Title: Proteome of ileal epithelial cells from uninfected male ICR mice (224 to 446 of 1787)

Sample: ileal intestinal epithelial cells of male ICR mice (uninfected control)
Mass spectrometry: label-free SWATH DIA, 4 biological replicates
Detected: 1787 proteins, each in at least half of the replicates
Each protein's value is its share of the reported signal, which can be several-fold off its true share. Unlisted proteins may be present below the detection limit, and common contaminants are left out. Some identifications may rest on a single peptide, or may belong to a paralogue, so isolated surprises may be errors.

Rpl8	0.095%
Slc5a1	0.094%
Maob	0.094%
Cct8	0.094%
Tkfc	0.094%
Hspe1	0.094%
Hpx	0.094%
Mep1b	0.093%
Cat	0.092%
Psme1	0.092%
Plec	0.091%
Aldh1l1	0.091%
Prdx3	0.091%
Ptges3	0.091%
Cyb5r3	0.09%
Rpl7a	0.089%
Hist1h2bp	0.089%
Pgm5	0.089%
Cela1	0.088%
Dstn	0.087%
Atp5f1d	0.087%
Psmb4	0.087%
Lyz1	0.086%
Nars1	0.086%
Vat1	0.086%
Rpl3	0.086%
Alad	0.085%
Rps18	0.084%
Prdx6	0.082%
Rpl13a	0.082%
Kars1	0.081%
Krt20	0.081%
Gstm1	0.08%
Vcp	0.08%
Dnpep	0.08%
Iap	0.078%
Arpc1b	0.078%
Ywhaq	0.077%
Snrpn	0.077%
Rpl4	0.076%
Arpc2	0.076%
Ctnna1	0.075%
Psma2	0.074%
Psmb1	0.074%
Dpp3	0.073%
Arpc4	0.073%
Psma6	0.073%
Elavl1	0.072%
Actr2	0.072%
Pdcd6ip	0.071%
Ptbp1	0.07%
Muc13	0.07%
Sfn	0.07%
Myh14	0.069%
Erap1	0.069%
Decr1	0.068%
Rps7	0.067%
Nme2	0.067%
Uqcrc1	0.067%
Cpt2	0.067%
Myo1a	0.066%
Msn	0.066%
Aldh9a1	0.065%
Acox1	0.065%
Pzp	0.065%
Hspa4	0.064%
Psmd2	0.064%
Uggt1	0.064%
Rps11	0.064%
Pnlip	0.063%
Rps5	0.063%
Coro1a	0.061%
Rpl19	0.061%
Ywhah	0.06%
Dync1h1	0.06%
C3	0.06%
Rpl22	0.059%
Fbp2	0.059%
Fh	0.059%
Ahcyl2	0.059%
Ddb1	0.059%
Q91V76 Ester hydrolase C11orf54 homolog	0.058%
Mgst1	0.058%
Txndc5	0.058%
Calm3	0.058%
Psma5	0.057%
Flnc	0.057%
Acly	0.057%
Rpl24	0.057%
Rab1a	0.057%
Dpp4	0.057%
Ywhab	0.056%
Ca2	0.056%
Rps15	0.056%
Por	0.056%
Phb1	0.056%
Gda	0.056%
Sec23a	0.056%
Ube2n	0.055%
Rpl27	0.055%
Ndufs1	0.055%
Capzb	0.054%
Pdha1	0.054%
Cyc1	0.054%
Mug1	0.054%
Glo1	0.054%
Rpl18	0.054%
Rab7a	0.053%
Fkbp4	0.053%
Cct7	0.052%
Vdac1	0.052%
Serpina1a	0.052%
Anxa1	0.052%
Naaladl1	0.052%
Lrp1	0.051%
Syncrip	0.051%
Hspg2	0.051%
Sri	0.051%
Hbb-b2	0.05%
Samhd1	0.05%
Defa2	0.05%
Mapk3	0.05%
Sord	0.05%
Muc2	0.05%
Npepps	0.05%
Acadm	0.049%
Psmb3	0.049%
Dhx9	0.049%
Ddt	0.049%
Ptgr1	0.049%
Selenbp1	0.049%
Gsta4	0.049%
Capza1	0.048%
Rpl31	0.048%
Adh5	0.048%
Blvrb	0.048%
Gmppb	0.047%
Cycs	0.047%
Ada	0.046%
Rplp0	0.046%
Tcp1	0.046%
Hnrnpl	0.046%
Fmo2	0.046%
Ppa1	0.046%
Pebp1	0.046%
Shmt2	0.046%
Hsd17b4	0.046%
Pgm1	0.046%
P01878 Ig alpha chain C region	0.045%
Atp5po	0.045%
Psmd13	0.045%
Snrpd3	0.045%
Rac1	0.045%
Cldn7	0.045%
Eif3l	0.045%
Atp5f1c	0.044%
Hnrnpa3	0.044%
Lgals1	0.044%
Ttr	0.044%
Rpl11	0.044%
Dpyd	0.043%
Hprt1	0.043%
Cct3	0.043%
Hnrnpd	0.043%
Dhrs11	0.043%
Fn1	0.042%
Aldh1b1	0.042%
Gc	0.042%
Atic	0.042%
Uqcrc2	0.042%
Cand1	0.041%
Fth1	0.041%
Ehhadh	0.041%
Gna11	0.041%
Cab39	0.041%
Fahd1	0.041%
Lrrc59	0.041%
Glrx	0.04%
Rps6	0.04%
Pcbp1	0.04%
Eif4a1	0.04%
Xpo5	0.04%
Cbr1	0.04%
Pgp	0.039%
Cdh1	0.039%
Vdac2	0.039%
Vwa5a	0.039%
Cth	0.038%
Etfdh	0.038%
Lgals3bp	0.038%
Vim	0.038%
Sf3b3	0.038%
H2-Ab1	0.038%
Erp29	0.038%
Ctrc	0.038%
Akr1c13	0.038%
Lpcat3	0.038%
Myo6	0.038%
Tapbp	0.037%
Manf	0.037%
Dbi	0.037%
Cyb5b	0.037%
Psme2	0.037%
Serpinc1	0.037%
Pgm2	0.037%
Hnrnpu	0.037%
Erp44	0.037%
Atp5pd	0.036%
Esd	0.036%
Cox6c	0.036%
Spr	0.036%
Capns1	0.036%
Glod4	0.036%
Ap2m1	0.036%
Capn1	0.036%
Isyna1	0.036%
Gss	0.036%
Lgals9	0.036%
Hsd17b10	0.036%
B2m	0.036%
Pmm2	0.035%
Defa4	0.035%
Prep	0.035%